== ZMO0188 (TonB-dependent siderophore receptor) in Zymomonas mobilis ==

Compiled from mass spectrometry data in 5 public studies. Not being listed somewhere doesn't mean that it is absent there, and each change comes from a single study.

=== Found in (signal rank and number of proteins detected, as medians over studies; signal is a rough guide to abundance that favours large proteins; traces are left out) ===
cultured cells — no. 600 of 1500 (4 studies, 360 to 900)

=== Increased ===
cellobiose-adapted growth vs glucose growth, in cell pellets of Zymomonas mobilis ZM4 expressing Caulobacter crescentus glycosyl hydrolase GH3: 1.5x (n=3)
aerobic vs anaerobic growth, rich medium, growth phase, in Zymomonas mobilis ZM4 cells grown in rich medium with glucose: 1.9x (n=3)
aerobic vs anaerobic growth, rich medium, stationary phase, in Zymomonas mobilis ZM4 cells grown in rich medium with glucose: 1.6x (n=3)
minimal vs rich medium, anaerobic, growth phase, in Zymomonas mobilis ZM4 cells grown in minimal medium with glucose vs Zymomonas mobilis ZM4 cells grown in rich medium with glucose: 16x (n=3)
minimal vs rich medium, anaerobic, stationary phase, in Zymomonas mobilis ZM4 cells grown in minimal medium with glucose vs Zymomonas mobilis ZM4 cells grown in rich medium with glucose: 18x (n=3)

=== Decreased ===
cellobiose-adapted growth vs glucose growth, in extracellular fraction (culture supernatant) of Zymomonas mobilis ZM4 expressing Caulobacter crescentus glycosyl hydrolase GH3: 4.1x (n=3)
sucrose-adapted growth vs glucose growth, in extracellular fraction (culture supernatant) of Zymomonas mobilis ZM4 expressing Caulobacter crescentus glycosyl hydrolase GH3: 2.5x (n=3)
25% hydrolysate vs minimal medium, in Zymomonas mobilis ZM4 cultures grown anaerobically: 2x (n=3)
50% hydrolysate vs minimal medium, in Zymomonas mobilis ZM4 cultures grown anaerobically: 2.1x (n=3)
100% hydrolysate vs minimal medium, in Zymomonas mobilis ZM4 cultures grown anaerobically: 4.1x (n=3)
0.1 M isobutanol vs untreated minimal medium, in Zymomonas mobilis ZM4 cultures grown anaerobically: 2.2x (n=4)
0.15 M isobutanol vs untreated minimal medium, in Zymomonas mobilis ZM4 cultures grown anaerobically: 22x (n=4)